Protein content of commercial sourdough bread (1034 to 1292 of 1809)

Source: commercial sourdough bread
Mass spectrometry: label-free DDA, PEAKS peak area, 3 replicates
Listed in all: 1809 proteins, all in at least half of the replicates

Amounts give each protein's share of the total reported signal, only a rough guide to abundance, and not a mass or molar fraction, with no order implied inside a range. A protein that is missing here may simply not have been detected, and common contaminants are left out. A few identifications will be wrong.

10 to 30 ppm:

| gene | description | organism |
| --- | --- | --- |
| A0A3B6GS31 | Leucine-rich repeat-containing N-terminal plant-type domain-containing protein | Triticum aestivum |
| A0A3B6NKH5 | ATP-dependent RNA helicase | Triticum aestivum |
| A0A3B6PJY5 | ATP-dependent RNA helicase | Triticum aestivum |
| AAT2 | Aspartate aminotransferase, cytoplasmic | Saccharomyces cerevisiae |
| AO440_002367 | GTP-binding nuclear protein | Candida glabrata |
| ARA1 | D-arabinose dehydrogenase [NAD(P)+] heavy chain | Saccharomyces cerevisiae |
| CAMPLR22A2D_LOCUS1640 | Genome assembly chromosome: II | Triticum aestivum |
| CAMPLR22A2D_LOCUS2587 | alanine transaminase | Triticum aestivum |
| CAMPLR22A2D_LOCUS5375 | S-methyl-5-thioribose kinase | Triticum aestivum |
| CFC21_006383 | RRM domain-containing protein | Triticum aestivum |
| CFC21_007057 | Importin N-terminal domain-containing protein | Triticum aestivum |
| CFC21_008402 | Hyaluronan/mRNA-binding protein domain-containing protein | Triticum aestivum |
| CFC21_008866 | 60S ribosomal protein L37a | Triticum aestivum |
| CFC21_009750 | Knottin scorpion toxin-like domain-containing protein | Triticum aestivum |
| CFC21_011381 | Cytochrome b5 heme-binding domain-containing protein | Triticum aestivum |
| CFC21_011987 | AMP deaminase | Triticum aestivum |
| CFC21_012175 | Coatomer subunit delta | Triticum aestivum |
| CFC21_013337 | Uncharacterized protein | Triticum aestivum |
| CFC21_013929 | Acetohydroxy-acid reductoisomerase | Triticum aestivum |
| CFC21_015988 | Cytochrome c oxidase subunit | Triticum aestivum |
| CFC21_016226 | Succinate--CoA ligase | Triticum aestivum |
| CFC21_017419 | Threonylcarbamoyladenosine tRNA methylthiotransferase | Triticum aestivum |
| CFC21_018316 | Ubiquitin fusion degradation protein | Triticum aestivum |
| CFC21_019002 | RRM domain-containing protein | Triticum aestivum |
| CFC21_019278 | Adenosylhomocysteinase | Triticum aestivum |
| CFC21_020295 | Knottin scorpion toxin-like domain-containing protein | Triticum aestivum |
| CFC21_024390 | Polyadenylate-binding protein | Triticum aestivum |
| CFC21_024638 | Legumain prodomain domain-containing protein | Triticum aestivum |
| CFC21_025806 | Serine hydroxymethyltransferase | Triticum aestivum |
| CFC21_025848 | UDP-arabinopyranose mutase | Triticum aestivum |
| CFC21_025883 | UspA domain-containing protein | Triticum aestivum |
| CFC21_031039 | ornithine carbamoyltransferase | Triticum aestivum |
| CFC21_033252 | Uncharacterized protein | Triticum aestivum |
| CFC21_033444 | Fructose-bisphosphate aldolase | Triticum aestivum |
| CFC21_034603 | Uncharacterized protein | Triticum aestivum |
| CFC21_034764 | Water stress and hypersensitive response domain-containing protein | Triticum aestivum |
| CFC21_034931 | Isocitrate dehydrogenase | Triticum aestivum |
| CFC21_035998 | Uncharacterized protein | Triticum aestivum |
| CFC21_047014 | Cysteine proteinase inhibitor | Triticum aestivum |
| CFC21_047446 | Calcium-dependent protein kinase | Triticum aestivum |
| CFC21_047681 | WSI18 protein | Triticum aestivum |
| CFC21_048710 | Osmotin-like protein | Triticum aestivum |
| CFC21_048972 | CRAL-TRIO domain-containing protein | Triticum aestivum |
| CFC21_049394 | Small ubiquitin-related modifier | Triticum aestivum |
| CFC21_051558 | Uncharacterized protein | Triticum aestivum |
| CFC21_051933 | S1 motif domain-containing protein | Triticum aestivum |
| CFC21_056931 | Proteasome subunit beta | Triticum aestivum |
| CFC21_057296 | Clathrin heavy chain | Triticum aestivum |
| CFC21_060063 | FAD/NAD(P)-binding domain-containing protein | Triticum aestivum |
| CFC21_060913 | Aldehyde dehydrogenase | Triticum aestivum |
| CFC21_065197 | Homoserine dehydrogenase | Triticum aestivum |
| CFC21_068359 | Cytochrome b-c1 complex subunit 7 | Triticum aestivum |
| CFC21_070482 | tryptophan--tRNA ligase | Triticum aestivum |
| CFC21_071208 | Uncharacterized protein | Triticum aestivum |
| CFC21_071727 | Eukaryotic translation initiation factor 3 subunit C | Triticum aestivum |
| CFC21_073355 | MBD domain-containing protein | Triticum aestivum |
| CFC21_073560 | H15 domain-containing protein | Triticum aestivum |
| CFC21_077266 | Glucose-1-phosphate adenylyltransferase | Triticum aestivum |
| CFC21_078299 | Alpha-mannosidase | Triticum aestivum |
| CFC21_079561 | X8 domain-containing protein | Triticum aestivum |
| CFC21_083208 | Coatomer subunit beta' | Triticum aestivum |
| CFC21_083444 | glycerophosphodiester phosphodiesterase | Triticum aestivum |
| CFC21_083583 | lactoylglutathione lyase | Triticum aestivum |
| CFC21_084286 | Acetolactate synthase | Triticum aestivum |
| CFC21_085819 | RuBisCO large subunit-binding protein subunit beta chloroplastic | Triticum aestivum |
| CFC21_086186 | Fe2OG dioxygenase domain-containing protein | Triticum aestivum |
| CFC21_088178 | Uncharacterized protein | Triticum aestivum |
| CFC21_088508 | ATP-dependent Clp protease proteolytic subunit | Triticum aestivum |
| CFC21_088608 | HMG box domain-containing protein | Triticum aestivum |
| CFC21_090638 | oligopeptidase A | Triticum aestivum |
| CFC21_096594 | Dolichyl-diphosphooligosaccharide--protein glycosyltransferase subunit 3 | Triticum aestivum |
| CFC21_099724 | Bifunctional inhibitor/plant lipid transfer protein/seed storage helical domain-containing protein | Triticum aestivum |
| CFC21_099978 | Haloacid dehalogenase-like hydrolase domain-containing protein 3 | Triticum aestivum |
| CFC21_101630 | T-complex protein 1 subunit delta | Triticum aestivum |
| CFC21_105945 | chitinase | Triticum aestivum |
| CFC21_107399 | Ubiquitin-like modifier-activating enzyme 5 | Triticum aestivum |
| CFC21_107719 | Pullulanase | Triticum aestivum |
| CFC21_108596 | T-complex protein 1 subunit alpha | Triticum aestivum |
| CFC21_109445 | tyrosine--tRNA ligase | Triticum aestivum |
| cspC | Cold shock protein CspC | Lactiplantibacillus plantarum |
| DPM1 | Dolichol-phosphate mannosyltransferase | Saccharomyces cerevisiae |
| EGD2 | Nascent polypeptide-associated complex subunit alpha | Saccharomyces cerevisiae |
| eno1 | Enolase 1 | Lactiplantibacillus plantarum |
| FAS1 | Fatty acid synthase subunit beta | Saccharomyces cerevisiae |
| GUS1 | Glutamate--tRNA ligase, cytoplasmic | Saccharomyces cerevisiae |
| GVP36 | Protein GVP36 | Saccharomyces cerevisiae |
| hsp26.6 | Chloroplast small heat shock protein | Triticum aestivum |
| IDH2 | Isocitrate dehydrogenase [NAD] subunit 2, mitochondrial | Saccharomyces cerevisiae |
| LOC123044244 | 40S ribosomal protein S3 | Triticum aestivum |
| LOC123054223 | Uncharacterized protein | Triticum aestivum |
| LOC123059798 | Uncharacterized protein | Triticum aestivum |
| LOC123080097 | Signal recognition particle subunit SRP72 | Triticum aestivum |
| LOC123084969 | PCI domain-containing protein | Triticum aestivum |
| LOC123090852 | Uncharacterized protein | Triticum aestivum |
| LOC123097733 | AAA+ ATPase domain-containing protein | Triticum aestivum |
| LOC123110831 | shikimate dehydrogenase (NADP(+)) | Triticum aestivum |
| LOC123121962 | Proton pump-interactor 1 | Triticum aestivum |
| LOC123147320 | MSP domain-containing protein | Triticum aestivum |
| LOC123188847 | Ribosomal protein L13a | Triticum aestivum |
| LOC123395391 | Uncharacterized protein | Hordeum vulgare |
| LOC123395995 | Outer envelope pore protein 16-2 chloroplastic | Hordeum vulgare |
| LOC123400198 | phosphopyruvate hydratase | Hordeum vulgare |
| LOC123401036 | Acetolactate synthase | Hordeum vulgare |
| LOC123405971 | Predicted protein | Hordeum vulgare |
| LOC123406238 | Phosphoglycerate kinase | Hordeum vulgare |
| LOC123407076 | T-complex protein 1 subunit alpha | Hordeum vulgare |
| LOC123407310 | Predicted protein | Hordeum vulgare |
| LOC123407855 | 20 kDa chaperonin chloroplastic | Hordeum vulgare |
| LOC123424584 | L-ascorbate peroxidase | Hordeum vulgare |
| LOC123424748 | UDP-glucuronate decarboxylase | Hordeum vulgare |
| LOC123425228 | UMP-CMP kinase | Hordeum vulgare |
| LOC123425595 | Tubulin alpha chain | Hordeum vulgare |
| LOC123427027 | Protein-L-isoaspartate O-methyltransferase | Hordeum vulgare |
| LOC123427142 | Predicted protein | Hordeum vulgare |
| LOC123431494 | Protein transport protein Sec24-like | Hordeum vulgare |
| LOC123441026 | AMP deaminase | Hordeum vulgare |
| LOC123442785 | Uncharacterized protein | Hordeum vulgare |
| LOC123443594 | SUI1 domain-containing protein | Hordeum vulgare |
| LOC123443692 | Predicted protein | Hordeum vulgare |
| LOC123443872 | Predicted protein | Hordeum vulgare |
| LOC123443913 | Calcium-dependent protein kinase | Hordeum vulgare |
| LOC123445302 | transaldolase | Hordeum vulgare |
| LOC123445453 | Phosphotransferase | Hordeum vulgare |
| LOC123445608 | Ubiquitin-fold modifier 1 | Hordeum vulgare |
| LOC123448541 | Eukaryotic translation initiation factor 3 subunit I | Hordeum vulgare |
| LOC123448713 | Eukaryotic translation initiation factor 2 subunit beta | Hordeum vulgare |
| LOC123449488 | RNA helicase | Hordeum vulgare |
| LOC123452784 | Thioredoxin domain-containing protein | Hordeum vulgare |
| LOC543421 | HSP17 | Triticum aestivum |
| LOC780666 | RRM domain-containing protein | Triticum aestivum |
| MRP8 | Uncharacterized protein MRP8 | Saccharomyces cerevisiae |
| nad9 | 30 kDa subunit of complex I NADH dehydrogenase | Triticum aestivum |
| PDB1 | Pyruvate dehydrogenase E1 component subunit beta, mitochondrial | Saccharomyces cerevisiae |
| PDI1 | Protein disulfide-isomerase | Saccharomyces cerevisiae |
| PFK1 | ATP-dependent 6-phosphofructokinase subunit alpha | Saccharomyces cerevisiae |
| RPS0B | Small ribosomal subunit protein uS2B | Saccharomyces cerevisiae |
| RTN1 | Reticulon-like protein 1 | Saccharomyces cerevisiae |
| RTN2 | Reticulon-like protein 2 | Saccharomyces cerevisiae |
| SBP1 | Single-stranded nucleic acid-binding protein | Saccharomyces cerevisiae |
| TIF3 | Eukaryotic translation initiation factor 4B | Saccharomyces cerevisiae |
| TRAES_3BF021900080CFD_c1 | Uncharacterized protein | Triticum aestivum |
| WICANDRAFT_36584 | Histidine kinase/HSP90-like ATPase domain-containing protein | Wickerhamomyces anomalus |
| YNK1 | Nucleoside diphosphate kinase | Saccharomyces cerevisiae |

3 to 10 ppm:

| gene | name | matched species |
| --- | --- | --- |
| A0A8I6YCK0 | Bifunctional inhibitor/plant lipid transfer protein/seed storage helical domain-containing protein | Hordeum vulgare |
| A0A8I7BFU9 | 1 4-alpha-glucan branching enzyme | Hordeum vulgare |
| ABP1 | Actin-binding protein | Saccharomyces cerevisiae |
| AO440_000614 | ATP-dependent molecular chaperone HSC82 | Candida glabrata |
| AO440_000698 | Guanine nucleotide-binding protein subunit beta-like protein | Candida glabrata |
| AO440_002811 | Glyceraldehyde-3-phosphate dehydrogenase | Candida glabrata |
| BCY1 | cAMP-dependent protein kinase regulatory subunit | Saccharomyces cerevisiae |
| BFR1 | Nuclear segregation protein BFR1 | Saccharomyces cerevisiae |
| BMH2 | Protein BMH2 | Saccharomyces cerevisiae |
| CAMPLR22A2D_LOCUS2914 | Histidinol dehydrogenase chloroplastic | Triticum aestivum |
| CFC21_008591 | VIP1 protein | Triticum aestivum |
| CFC21_017721 | UBX domain-containing protein | Triticum aestivum |
| CFC21_017906 | MI domain-containing protein | Triticum aestivum |
| CFC21_018321 | H15 domain-containing protein | Triticum aestivum |
| CFC21_024768 | H15 domain-containing protein | Triticum aestivum |
| CFC21_026321 | Outer envelope pore protein 16 chloroplastic | Triticum aestivum |
| CFC21_026653 | Peptidase A1 domain-containing protein | Triticum aestivum |
| CFC21_026849 | chitinase | Triticum aestivum |
| CFC21_027893 | CBS domain-containing protein | Triticum aestivum |
| CFC21_032012 | Uncharacterized protein | Triticum aestivum |
| CFC21_032888 | chitinase | Triticum aestivum |
| CFC21_034254 | Transcription initiation factor TFIID subunit 15b | Triticum aestivum |
| CFC21_040031 | Bifunctional inhibitor/plant lipid transfer protein/seed storage helical domain-containing protein | Triticum aestivum |
| CFC21_040228 | SHSP domain-containing protein | Triticum aestivum |
| CFC21_041519 | Beta-adaptin-like protein | Triticum aestivum |
| CFC21_042181 | Trehalose 6-phosphate phosphatase | Triticum aestivum |
| CFC21_043053 | RNA recognition domain containing protein expressed | Triticum aestivum |
| CFC21_043779 | 2-hydroxyacyl-CoA lyase | Triticum aestivum |
| CFC21_044409 | Uridine 5'-monophosphate synthase | Triticum aestivum |
| CFC21_046392 | Ubiquitin carboxyl-terminal hydrolase | Triticum aestivum |
| CFC21_047716 | VIP1 protein | Triticum aestivum |
| CFC21_055286 | Ozone-responsive stress-related protein | Triticum aestivum |
| CFC21_058443 | Purple acid phosphatase | Triticum aestivum |
| CFC21_061880 | Outer envelope pore protein 16-2 chloroplastic | Triticum aestivum |
| CFC21_068869 | Aconitate hydratase | Triticum aestivum |
| CFC21_070322 | glutamine--tRNA ligase | Triticum aestivum |
| CFC21_071113 | aspartate--tRNA ligase | Triticum aestivum |
| CFC21_073209 | Signal peptidase complex subunit 3 | Triticum aestivum |
| CFC21_078877 | Knottin scorpion toxin-like domain-containing protein | Triticum aestivum |
| CFC21_079259 | MOSC domain-containing protein | Triticum aestivum |
| CFC21_082417 | Calnexin | Triticum aestivum |
| CFC21_083075 | Citrate synthase | Triticum aestivum |
| CFC21_084689 | inorganic diphosphatase | Triticum aestivum |
| CFC21_085411 | T-complex protein 1 subunit zeta | Triticum aestivum |
| CFC21_091778 | Delta-aminolevulinic acid dehydratase | Triticum aestivum |
| CFC21_092243 | DNA damage-inducible protein 1 | Triticum aestivum |
| CFC21_097876 | Activator of Hsp90 ATPase AHSA1-like N-terminal domain-containing protein | Triticum aestivum |
| CFC21_098042 | Band 7 domain-containing protein | Triticum aestivum |
| CFC21_099594 | Bifunctional inhibitor/plant lipid transfer protein/seed storage helical domain-containing protein | Triticum aestivum |
| CFC21_101260 | Proteasome subunit alpha type | Triticum aestivum |
| CFC21_108272 | NADP-dependent oxidoreductase domain-containing protein | Triticum aestivum |
| CFC21_111706 | Senescence domain-containing protein | Triticum aestivum |
| CIT2 | Citrate synthase, peroxisomal | Saccharomyces cerevisiae |
| COF1 | Cofilin | Saccharomyces cerevisiae |
| ERG10 | Acetyl-CoA acetyltransferase | Saccharomyces cerevisiae |
| fba | Fructose-bisphosphate aldolase | Lactiplantibacillus plantarum |
| GBP-1 | GTP-binding protein | Triticum aestivum |
| GCD11 | Eukaryotic translation initiation factor 2 subunit gamma | Saccharomyces cerevisiae |
| GLO1 | Glyoxalase I | Saccharomyces cerevisiae |
| GRS1 | Glycine--tRNA ligase 1, mitochondrial | Saccharomyces cerevisiae |
| HHT1 | Histone H3 | Saccharomyces cerevisiae |
| hir1 | Hypersensitive response protein | Triticum aestivum |
| hir1 | Hypersensitive-induced reaction protein 1 | Hordeum vulgare |
| HIS4 | Histidine biosynthesis trifunctional protein | Saccharomyces cerevisiae |
| IDP2 | Isocitrate dehydrogenase [NADP] cytoplasmic | Saccharomyces cerevisiae |
| IMA1 | Oligo-1,6-glucosidase IMA1 | Saccharomyces cerevisiae |
| KAR2 | Endoplasmic reticulum chaperone BiP | Saccharomyces cerevisiae |
| LOC123046525 | Uncharacterized protein | Triticum aestivum |
| LOC123068952 | glutamine--tRNA ligase | Triticum aestivum |
| LOC123077540 | valine--tRNA ligase | Triticum aestivum |
| LOC123079844 | PX domain-containing protein | Triticum aestivum |
| LOC123082299 | Bifunctional inhibitor/plant lipid transfer protein/seed storage helical domain-containing protein | Triticum aestivum |
| LOC123087065 | TOG domain-containing protein | Triticum aestivum |
| LOC123093602 | Ubiquitin-like protein | Triticum aestivum |
| LOC123128195 | Non-haem dioxygenase N-terminal domain-containing protein | Triticum aestivum |
| LOC123147500 | MI domain-containing protein | Triticum aestivum |
| LOC123156997 | Leucine-rich repeat-containing N-terminal plant-type domain-containing protein | Triticum aestivum |
| LOC123188198 | Uncharacterized protein | Triticum aestivum |
| LOC123395144 | PCI domain-containing protein | Hordeum vulgare |
| LOC123395539 | Mitochondrial import inner membrane translocase subunit | Hordeum vulgare |
| LOC123399866 | N-carbamoylputrescine amidase | Hordeum vulgare |
| LOC123399901 | Proteasome subunit beta | Hordeum vulgare |
| LOC123401500 | GrpE protein homolog | Hordeum vulgare |
| LOC123401760 | Predicted protein | Hordeum vulgare |
| LOC123402225 | methenyltetrahydrofolate cyclohydrolase | Hordeum vulgare |
| LOC123403187 | 3-ketoacyl-CoA thiolase | Hordeum vulgare |
| LOC123407386 | Predicted protein | Hordeum vulgare |
| LOC123412063 | Sucrose synthase | Hordeum vulgare |
| LOC123423399 | Bifunctional inhibitor/plant lipid transfer protein/seed storage helical domain-containing protein | Hordeum vulgare |
| LOC123424427 | dihydrolipoyllysine-residue succinyltransferase | Hordeum vulgare |
| LOC123425381 | CBS domain-containing protein | Hordeum vulgare |
| LOC123442740 | Translocon-associated protein subunit beta | Hordeum vulgare |
| LOC123443354 | Isocitrate dehydrogenase | Hordeum vulgare |
| LOC123444795 | RRM domain-containing protein | Hordeum vulgare |
| LOC123445351 | glutathione transferase | Hordeum vulgare |
| LOC123445467 | Uncharacterized protein | Hordeum vulgare |
| LOC123446706 | SHSP domain-containing protein | Hordeum vulgare |
| LOC123447187 | Glycine-rich protein | Hordeum vulgare |
| LOC123447463 | phosphoglucomutase (alpha-D-glucose-1 6-bisphosphate-dependent) | Hordeum vulgare |
| LOC123447579 | Uncharacterized protein | Hordeum vulgare |
| LOC123448723 | Metallo-beta-lactamase domain-containing protein | Hordeum vulgare |
| LOC123449011 | Heat shock cognate 70 kDa protein | Hordeum vulgare |
| LOC123451935 | Signal peptidase complex subunit 3 | Hordeum vulgare |
| LOC123452215 | Beta-hexosaminidase | Hordeum vulgare |
| LOC123452492 | Citrate synthase | Hordeum vulgare |
| LSC1 | Succinate--CoA ligase [ADP-forming] subunit alpha, mitochondrial | Saccharomyces cerevisiae |
| nad9_2 | NADH dehydrogenase subunit 9 | Hordeum vulgare |
| PDA1 | Pyruvate dehydrogenase E1 component subunit alpha, mitochondrial | Saccharomyces cerevisiae |
| pdil6-1 | Putative PDI-like protein | Triticum aestivum |
| PET10 | Protein PET10 | Saccharomyces cerevisiae |
| RDL1 | Thiosulfate:glutathione sulfurtransferase | Saccharomyces cerevisiae |
| SDH2 | Succinate dehydrogenase [ubiquinone] iron-sulfur subunit, mitochondrial | Saccharomyces cerevisiae |
| SOD2 | Superoxide dismutase [Mn], mitochondrial | Saccharomyces cerevisiae |
| TPS2 | Trehalose-phosphatase | Saccharomyces cerevisiae |
| TUF1 | Elongation factor Tu, mitochondrial | Saccharomyces cerevisiae |
| VAS1 | Valine--tRNA ligase, mitochondrial | Saccharomyces cerevisiae |